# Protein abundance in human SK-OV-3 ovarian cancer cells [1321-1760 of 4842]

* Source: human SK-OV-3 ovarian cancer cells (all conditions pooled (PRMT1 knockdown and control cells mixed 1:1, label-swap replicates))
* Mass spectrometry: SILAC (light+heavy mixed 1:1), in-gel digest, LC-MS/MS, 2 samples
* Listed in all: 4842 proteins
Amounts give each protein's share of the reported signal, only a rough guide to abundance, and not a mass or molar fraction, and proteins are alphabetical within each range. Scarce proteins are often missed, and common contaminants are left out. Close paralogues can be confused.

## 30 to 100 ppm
gene	protein_name
AARS2	Alanine--tRNA ligase, mitochondrial
ABI1	Abl interactor 1
ACAD9	Complex I assembly factor ACAD9, mitochondrial
ACBD3	Golgi resident protein GCP60
ACO1	Cytoplasmic aconitate hydratase
ACOT1/ACOT2	Acyl-coenzyme A thioesterase 1
ACOT13	Acyl-coenzyme A thioesterase 13
ACSL1	Long-chain-fatty-acid--CoA ligase 1
ADD3	Gamma-adducin
ADK	Adenosine kinase
ADRM1	Proteasomal ubiquitin receptor ADRM1
ADSL	Adenylosuccinate lyase
ADSS2	Adenylosuccinate synthetase isozyme 2
AGL	Glycogen debranching enzyme
AK3	GTP:AMP phosphotransferase AK3, mitochondrial
AKAP12	A-kinase anchor protein 12
AKR1C2	Aldo-keto reductase family 1 member C2
ALDH1B1	Aldehyde dehydrogenase X, mitochondrial
ANP32E	Acidic leucine-rich nuclear phosphoprotein 32 family member E
APPL1	DCC-interacting protein 13-alpha
ARF6	ADP-ribosylation factor 6
ARHGAP29	Rho GTPase-activating protein 29
ARL1	ADP-ribosylation factor-like protein 1
ARL3	ADP-ribosylation factor-like protein 3
ARL6IP1	ADP-ribosylation factor-like protein 6-interacting protein 1
ARL8B	ADP-ribosylation factor-like protein 8B
ARMT1	Damage-control phosphatase ARMT1
ARPC5L	Actin-related protein 2/3 complex subunit 5-like protein
ASCC3	Activating signal cointegrator 1 complex subunit 3
ATP13A1	Endoplasmic reticulum transmembrane helix translocase
ATP5F1EP2/ATP5F1E	ATP synthase subunit epsilon-like protein, mitochondrial
ATP5MK	ATP synthase F(0) complex subunit k, mitochondrial
ATP6V0D1	V-type proton ATPase subunit d 1
ATP6V1B2	V-type proton ATPase subunit B, brain isoform
ATP6V1C1	V-type proton ATPase subunit C 1
ATP6V1E1	V-type proton ATPase subunit E 1
BAG6	Large proline-rich protein BAG6
BAIAP2	BAR/IMD domain-containing adapter protein 2
BAX	Apoptosis regulator BAX
BCAS2	Pre-mRNA-splicing factor SPF27
BICD2	Protein bicaudal D homolog 2
BOLA2	BolA-like protein 2
BPNT2	Golgi-resident adenosine 3',5'-bisphosphate 3'-phosphatase
BZW2	eIF5-mimic protein 1
C1QBP	Complement component 1 Q subcomponent-binding protein, mitochondrial
CALD1	Caldesmon
CAP2	Adenylyl cyclase-associated protein 2
CAPS	Calcyphosin
CARS1	Cysteine--tRNA ligase, cytoplasmic
CAV2	Caveolin-2
CBX1	Chromobox protein homolog 1
CCAR1	Cell division cycle and apoptosis regulator protein 1
CCDC124	Coiled-coil domain-containing protein 124
CCDC134	Coiled-coil domain-containing protein 134
CD59	CD59 glycoprotein
CD63	CD63 antigen
CDA	Cytidine deaminase
CDK2	Cyclin-dependent kinase 2
CDK5RAP3	CDK5 regulatory subunit-associated protein 3
CELF1	CUGBP Elav-like family member 1
CERS2	Ceramide synthase 2
CHERP	Calcium homeostasis endoplasmic reticulum protein
CHID1	Chitinase domain-containing protein 1
CHMP1A	Charged multivesicular body protein 1a
CHMP2A	Charged multivesicular body protein 2a
CHMP3	Charged multivesicular body protein 3
CHORDC1	Cysteine and histidine-rich domain-containing protein 1
CHP1	Calcineurin B homologous protein 1
CISD2	CDGSH iron-sulfur domain-containing protein 2
CLASP1	CLIP-associating protein 1
CLIP1	CAP-Gly domain-containing linker protein 1
CLPTM1	Putative lipid scramblase CLPTM1
CLUH	Clustered mitochondria protein homolog
CNN2	Calponin-2
CNP	2',3'-cyclic-nucleotide 3'-phosphodiesterase
COASY	Bifunctional coenzyme A synthase
COPG2	Coatomer subunit gamma-2
COPS6	COP9 signalosome complex subunit 6
COX7A2	Cytochrome c oxidase subunit 7A2, mitochondrial
CPOX	Oxygen-dependent coproporphyrinogen-III oxidase, mitochondrial
CPSF7	Cleavage and polyadenylation specificity factor subunit 7
CPT1A	Carnitine O-palmitoyltransferase 1, liver isoform
CRKL	Crk-like protein
CRTAP	Cartilage-associated protein
CRYAB	Alpha-crystallin B chain
CSTF1	Cleavage stimulation factor subunit 1
CSTF3	Cleavage stimulation factor subunit 3
CTBP1	C-terminal-binding protein 1
CTNNB1	Catenin beta-1
CTSC	Dipeptidyl peptidase 1
CUL2	Cullin-2
CUL4B	Cullin-4B
DCUN1D5	DCN1-like protein 5
DCXR	L-xylulose reductase
DDRGK1	DDRGK domain-containing protein 1
DDX18	ATP-dependent RNA helicase DDX18
DDX23	Probable ATP-dependent RNA helicase DDX23
DDX27	Probable ATP-dependent RNA helicase DDX27
DHRS7	Dehydrogenase/reductase SDR family member 7
DHX16	Pre-mRNA-splicing factor ATP-dependent RNA helicase DHX16
DIAPH1	Protein diaphanous homolog 1
DIP2B	Disco-interacting protein 2 homolog B
DKC1	H/ACA ribonucleoprotein complex subunit DKC1
DLG1	Disks large homolog 1
DNAJC10	DnaJ homolog subfamily C member 10
DNAJC11	DnaJ homolog subfamily C member 11
DNAJC13	DnaJ homolog subfamily C member 13
DNAJC5	DnaJ homolog subfamily C member 5
DNMT1	DNA (cytosine-5)-methyltransferase 1
DPP9	Dipeptidyl peptidase 9
DSG2	Desmoglein-2
DTD1	D-aminoacyl-tRNA deacylase 1
DUSP3	Dual specificity protein phosphatase 3
DYNLRB1/DYNLRB2	Dynein light chain roadblock-type 1
ECHDC1	Ethylmalonyl-CoA decarboxylase
EEF1A2	Elongation factor 1-alpha 2
EIF2AK2	Interferon-induced, double-stranded RNA-activated protein kinase
EIF2AK4	eIF-2-alpha kinase GCN2
EIF2B1	Translation initiation factor eIF2B subunit alpha
EIF2B2	Translation initiation factor eIF2B subunit beta
EIF3K	Eukaryotic translation initiation factor 3 subunit K
ELP1	Elongator complex protein 1
EMC1	ER membrane protein complex subunit 1
ENO3	Beta-enolase
ERAP2	Endoplasmic reticulum aminopeptidase 2
ERGIC2	Endoplasmic reticulum-Golgi intermediate compartment protein 2
ERGIC3	Endoplasmic reticulum-Golgi intermediate compartment protein 3
ERH	Enhancer of rudimentary homolog
ESYT2	Extended synaptotagmin-2
EXOSC4	Exosome complex component RRP41
FAF2	FAS-associated factor 2
FAH	Fumarylacetoacetase
FAM136A	Protein FAM136A
FAM162A	Protein FAM162A
FAM50A	Protein FAM50A
FAM98B	Protein FAM98B
FAR1	Fatty acyl-CoA reductase 1
FKBP8	Peptidyl-prolyl cis-trans isomerase FKBP8
FMNL2	Formin-like protein 2
FN1	Fibronectin
FRYL	Protein furry homolog-like
GAA	Lysosomal alpha-glucosidase
GAPVD1	GTPase-activating protein and VPS9 domain-containing protein 1
GEMIN5	Gem-associated protein 5
GET3	ATPase GET3
GFUS	GDP-L-fucose synthase
GIGYF2	GRB10-interacting GYF protein 2
GMDS	GDP-mannose 4,6 dehydratase
GNA11	Guanine nucleotide-binding protein subunit alpha-11
GNA13	Guanine nucleotide-binding protein subunit alpha-13
GNAQ	Guanine nucleotide-binding protein G(q) subunit alpha
GNE	Bifunctional UDP-N-acetylglucosamine 2-epimerase/N-acetylmannosamine kinase
GNPDA1	Glucosamine-6-phosphate deaminase 1
GOLGA3	Golgin subfamily A member 3
GOLIM4	Golgi integral membrane protein 4
GORASP2	Golgi reassembly-stacking protein 2
GRSF1	G-rich sequence factor 1
GTF2F2	General transcription factor IIF subunit 2
GTPBP4	GTP-binding protein 4
GUK1	Guanylate kinase
HACD3	Very-long-chain (3R)-3-hydroxyacyl-CoA dehydratase 3
HBS1L	HBS1-like protein
HDGFL2	Hepatoma-derived growth factor-related protein 2
HEATR1	HEAT repeat-containing protein 1
HEXA	Beta-hexosaminidase subunit alpha
HEXB	Beta-hexosaminidase subunit beta
HIBCH	3-hydroxyisobutyryl-CoA hydrolase, mitochondrial
HMOX1	Heme oxygenase 1
HMOX2	Heme oxygenase 2
HNRNPLL	Heterogeneous nuclear ribonucleoprotein L-like
HOOK3	Protein Hook homolog 3
HSP90AB4P	Putative heat shock protein HSP 90-beta 4
IDH3B	Isocitrate dehydrogenase [NAD] subunit beta, mitochondrial
IDI1	Isopentenyl-diphosphate Delta-isomerase 1
IGF2BP3	Insulin-like growth factor 2 mRNA-binding protein 3
IL18	Interleukin-18
ILKAP	Integrin-linked kinase-associated serine/threonine phosphatase 2C
IMPA1	Inositol monophosphatase 1
IMPA2	Inositol monophosphatase 2
INPPL1	Phosphatidylinositol 3,4,5-trisphosphate 5-phosphatase 2
IPO8	Importin-8
ITGA1	Integrin alpha-1
IVD	Isovaleryl-CoA dehydrogenase, mitochondrial
JPT2	Jupiter microtubule associated homolog 2
KIF2A	Kinesin-like protein KIF2A
KPNA1	Importin subunit alpha-5
KPNA6	Importin subunit alpha-7
LAMP2	Lysosome-associated membrane glycoprotein 2
LAMTOR3	Ragulator complex protein LAMTOR3
LANCL1	Glutathione S-transferase LANCL1
LBR	Delta(14)-sterol reductase LBR
LEMD2	LEM domain-containing protein 2
LMF2	Lipase maturation factor 2
LPCAT1	Lysophosphatidylcholine acyltransferase 1
LSM12	Protein LSM12
LSM6	U6 snRNA-associated Sm-like protein LSm6
LSS	Lanosterol synthase
LUC7L3	Luc7-like protein 3
LUZP1	Leucine zipper protein 1
LYPLA2	Acyl-protein thioesterase 2
MACROH2A2	Core histone macro-H2A.2
MAD2L1	Mitotic spindle assembly checkpoint protein MAD2A
MAGED2	Melanoma-associated antigen D2
MAP1LC3B/MAP1LC3B2/MAP1LC3A	Microtubule-associated protein 1 light chain 3 beta
MAP2K1	Dual specificity mitogen-activated protein kinase kinase 1
MAPK14	Mitogen-activated protein kinase 14
MBNL1	Muscleblind-like protein 1
MCTS1	Malignant T-cell-amplified sequence 1
MEMO1	Protein MEMO1
MESD	LRP chaperone MESD
METAP1	Methionine aminopeptidase 1
MFF	Mitochondrial fission factor
MON2	Protein MON2 homolog
MPG	DNA-3-methyladenine glycosylase
MPRIP	Myosin phosphatase Rho-interacting protein
MRE11	Double-strand break repair protein MRE11
MRPL1	Large ribosomal subunit protein uL1m
MRPL11	Large ribosomal subunit protein uL11m
MRPL12	Large ribosomal subunit protein bL12m
MRPL15	Large ribosomal subunit protein uL15m
MRPL19	Large ribosomal subunit protein bL19m
MRPL9	Large ribosomal subunit protein bL9m
MRPS7	Small ribosomal subunit protein uS7m
MRTO4	mRNA turnover protein 4 homolog
MTAP	S-methyl-5'-thioadenosine phosphorylase
MTOR	Serine/threonine-protein kinase mTOR
MYADM	Myeloid-associated differentiation marker
MYBBP1A	Myb-binding protein 1A
MYO15A	Unconventional myosin-XV
MYO1D	Unconventional myosin-Id
MYO1E	Unconventional myosin-Ie
MYO5A	Unconventional myosin-Va
NAA10/NAA11	N-alpha-acetyltransferase 10
NAA50	N-alpha-acetyltransferase 50
NAPRT	Nicotinate phosphoribosyltransferase
NCAPG	Condensin complex subunit 3
NCSTN	Nicastrin
NDUFA13	NADH dehydrogenase [ubiquinone] 1 alpha subcomplex subunit 13
NDUFA9	NADH dehydrogenase [ubiquinone] 1 alpha subcomplex subunit 9, mitochondrial
NDUFB10	NADH dehydrogenase [ubiquinone] 1 beta subcomplex subunit 10
NDUFB4	NADH dehydrogenase [ubiquinone] 1 beta subcomplex subunit 4
NEK9	Serine/threonine-protein kinase Nek9
NELFB	Negative elongation factor B
NES	Nestin
NHERF2	Na(+)/H(+) exchange regulatory cofactor NHE-RF2
NIT2	Omega-amidase NIT2
NLN	Neurolysin, mitochondrial
NOSIP	Nitric oxide synthase-interacting protein
NPM3	Nucleoplasmin-3
NRBP1	Nuclear receptor-binding protein
NTPCR	Cancer-related nucleoside-triphosphatase
NUP107	Nuclear pore complex protein Nup107
NUP133	Nuclear pore complex protein Nup133
NUP214	Nuclear pore complex protein Nup214
NUP98	Nuclear pore complex protein Nup98-Nup96
NXF1	Nuclear RNA export factor 1
OGDH	2-oxoglutarate dehydrogenase complex component E1
OGT	UDP-N-acetylglucosamine--peptide N-acetylglucosaminyltransferase 110 kDa subunit
PABPN1	Polyadenylate-binding protein 2
PALLD	Palladin
PATL1	Protein PAT1 homolog 1
PAXX	Protein PAXX
PCNP	PEST proteolytic signal-containing nuclear protein
PDPR	Pyruvate dehydrogenase phosphatase regulatory subunit, mitochondrial
PDS5B	Sister chromatid cohesion protein PDS5 homolog B
PELO	Protein pelota homolog
PELP1	Proline-, glutamic acid- and leucine-rich protein 1
PES1	Pescadillo homolog
PFDN1	Prefoldin subunit 1
PGP	Glycerol-3-phosphate phosphatase
PHGDH	D-3-phosphoglycerate dehydrogenase
PI4KA	Phosphatidylinositol 4-kinase alpha
PITHD1	PITH domain-containing protein 1
PITPNA	Phosphatidylinositol transfer protein alpha isoform
PKP3	Plakophilin-3
PLCG1	1-phosphatidylinositol 4,5-bisphosphate phosphodiesterase gamma-1
PLRG1	Pleiotropic regulator 1
PNPT1	Polyribonucleotide nucleotidyltransferase 1, mitochondrial
POFUT1	GDP-fucose protein O-fucosyltransferase 1
POLR2A	DNA-directed RNA polymerase II subunit RPB1
PPID	Peptidyl-prolyl cis-trans isomerase D
PPM1G	Protein phosphatase 1G
PPP2R5D	Serine/threonine-protein phosphatase 2A 56 kDa regulatory subunit delta isoform
PRAF2	PRA1 family protein 2
PRKAG1	5'-AMP-activated protein kinase subunit gamma-1
PRMT5	Protein arginine N-methyltransferase 5
PRPF3	U4/U6 small nuclear ribonucleoprotein Prp3
PRPF31	U4/U6 small nuclear ribonucleoprotein Prp31
PRPF6	Pre-mRNA-processing factor 6
PRPSAP1	Phosphoribosyl pyrophosphate synthase-associated protein 1
PRRC1	Protein PRRC1
PRRC2C	Protein PRRC2C
PSMG1	Proteasome assembly chaperone 1
PTMS	Parathymosin
PTPN23	Tyrosine-protein phosphatase non-receptor type 23
PYCR3	Pyrroline-5-carboxylate reductase 3
RAB23	Ras-related protein Rab-23
RAB3D	Ras-related protein Rab-3D
RAB3GAP2	Rab3 GTPase-activating protein non-catalytic subunit
RAB5A	Ras-related protein Rab-5A
RAB5B	Ras-related protein Rab-5B
RAB9A	Ras-related protein Rab-9A
RABGAP1	Rab GTPase-activating protein 1
RALA	Ras-related protein Ral-A
RBBP4	Histone-binding protein RBBP4
RBM12	RNA-binding protein 12
RCN1	Reticulocalbin-1
RETSAT	All-trans-retinol 13,14-reductase
RFC2	Replication factor C subunit 2
RFC5	Replication factor C subunit 5
RHEB	GTP-binding protein Rheb
RIC8A	Chaperone Ric-8A
RIOX1	Ribosomal oxygenase 1
RMDN1	Regulator of microtubule dynamics protein 1
ROCK2	Rho-associated protein kinase 2
RPA1	Replication protein A 70 kDa DNA-binding subunit
RPAP3	RNA polymerase II-associated protein 3
RPL14	Large ribosomal subunit protein eL14
RPL29	Large ribosomal subunit protein eL29
RPL36A	Large ribosomal subunit protein eL42
RPL38	Large ribosomal subunit protein eL38
RPLP1	Large ribosomal subunit protein P1
RRM2	Ribonucleoside-diphosphate reductase subunit M2
S100A10	Protein S100-A10
SACS	Sacsin
SAP18	Histone deacetylase complex subunit SAP18
SART1	U4/U6.U5 tri-snRNP-associated protein 1
SBDS	Ribosome maturation protein SBDS
SCAMP1	Secretory carrier-associated membrane protein 1
SCARB2	Lysosome membrane protein 2
SCRIB	Protein scribble homolog
SDCBP	Syntenin-1
SEC13	Protein SEC13 homolog
SEC16A	Protein transport protein Sec16A
SEC24D	Protein transport protein Sec24D
SEC61B	Protein transport protein Sec61 subunit beta
SEC62	Translocation protein SEC62
SELENOH	Selenoprotein H
SF1	Splicing factor 1
SF3B6	Splicing factor 3B subunit 6
SH3GLB1	Endophilin-B1
SHTN1	Shootin-1
SIGMAR1	Sigma non-opioid intracellular receptor 1
SKIC2	Superkiller complex protein 2
SKIC3	Superkiller complex protein 3
SKIC8	Superkiller complex protein 8
SLC16A1	Monocarboxylate transporter 1
SLC1A5	Neutral amino acid transporter B(0)
SLC25A22/SLC25A18	Mitochondrial glutamate carrier 1
SLC2A1	Solute carrier family 2, facilitated glucose transporter member 1
SLC35A4	SLC35A4 upstream open reading frame protein
SLC35F6	Solute carrier family 35 member F6
SLTM	SAFB-like transcription modulator
SMARCA4	SWI/SNF-related matrix-associated actin-dependent regulator of chromatin subfamily A member 4
SMU1	WD40 repeat-containing protein SMU1
SNRPC	U1 small nuclear ribonucleoprotein C
SNW1	SNW domain-containing protein 1
SNX12	Sorting nexin-12
SNX5	Sorting nexin-5
SPCS3	Signal peptidase complex subunit 3
SPR	Sepiapterin reductase
SPTLC1	Serine palmitoyltransferase 1
SQSTM1	Sequestosome-1
SRGAP1	SLIT-ROBO Rho GTPase-activating protein 1
SRI	Sorcin
SRPRA	Signal recognition particle receptor subunit alpha
SRSF10	Serine/arginine-rich splicing factor 10
SRSF4	Serine/arginine-rich splicing factor 4
SRSF5	Serine/arginine-rich splicing factor 5
SSR3	Translocon-associated protein subunit gamma
STAG2	Cohesin subunit SA-2
STIM1	Stromal interaction molecule 1
STK26	Serine/threonine-protein kinase 26
STX5	Syntaxin-5
STX7	Syntaxin-7
STXBP2	Syntaxin-binding protein 2
STXBP3	Syntaxin-binding protein 3
SUGP2	SURP and G-patch domain-containing protein 2
SUN2	SUN domain-containing protein 2
SURF4	Surfeit locus protein 4
SYAP1	Synapse-associated protein 1
SYNE2	Nesprin-2
SYNGR2	Synaptogyrin-2
SYNJ2BP	Synaptojanin-2-binding protein
SYNM	Synemin
TBC1D15	TBC1 domain family member 15
TBC1D9B	TBC1 domain family member 9B
TBL2	Transducin beta-like protein 2
TBL3	Transducin beta-like protein 3
TFAM	Transcription factor A, mitochondrial
TM9SF2	Transmembrane 9 superfamily member 2
TMCO1	Calcium load-activated calcium channel
TMED4	Transmembrane emp24 domain-containing protein 4
TMEM263	Transmembrane protein 263
TMSB10	Thymosin beta-10
TMX1	Thioredoxin-related transmembrane protein 1
TNPO3	Transportin-3
TOMM34	Mitochondrial import receptor subunit TOM34
TOMM40	Mitochondrial import receptor subunit TOM40 homolog
TOR1AIP1	Torsin-1A-interacting protein 1
TPD52	Tumor protein D52
TPP1	Tripeptidyl-peptidase 1
TRAPPC3	Trafficking protein particle complex subunit 3
TRNT1	CCA tRNA nucleotidyltransferase 1, mitochondrial
TSFM	Elongation factor Ts, mitochondrial
TSG101	Tumor susceptibility gene 101 protein
TSNAX	Translin-associated protein X
TUBB2A	Tubulin beta-2A chain
TUBB4A	Tubulin beta-4A chain
TUBG1/TUBG2	Tubulin gamma-1 chain
TWF2	Twinfilin-2
UBE2D3	Ubiquitin-conjugating enzyme E2 D3
UBE2Z	Ubiquitin-conjugating enzyme E2 Z
UBLCP1	Ubiquitin-like domain-containing CTD phosphatase 1
UBXN1	UBX domain-containing protein 1
UGT1A6	UDP-glucuronosyltransferase 1A6
UMPS	Uridine 5'-monophosphate synthase
USP10	Ubiquitin carboxyl-terminal hydrolase 10
USP39	Ubiquitin carboxyl-terminal hydrolase 39
USP47	Ubiquitin carboxyl-terminal hydrolase 47
VAV2	Guanine nucleotide exchange factor VAV2
VBP1	Prefoldin subunit 3
VPS13C	Intermembrane lipid transfer protein VPS13C
VPS28	Vacuolar protein sorting-associated protein 28 homolog
WASHC4	WASH complex subunit 4
WASHC5	WASH complex subunit 5
WDFY1	WD repeat and FYVE domain-containing protein 1
WDR18	WD repeat-containing protein 18
WDR5	WD repeat-containing protein 5
WDR82	WD repeat-containing protein 82
XPNPEP1	Xaa-Pro aminopeptidase 1
XPO5	Exportin-5
YLPM1	YLP motif-containing protein 1
YTHDF2	YTH domain-containing family protein 2
ZC3H15	Zinc finger CCCH domain-containing protein 15
ZMPSTE24	CAAX prenyl protease 1 homolog
ZNF185	Zinc finger protein 185
ZNF207	BUB3-interacting and GLEBS motif-containing protein ZNF207
ZNF326	DBIRD complex subunit ZNF326
ZW10	Centromere/kinetochore protein zw10 homolog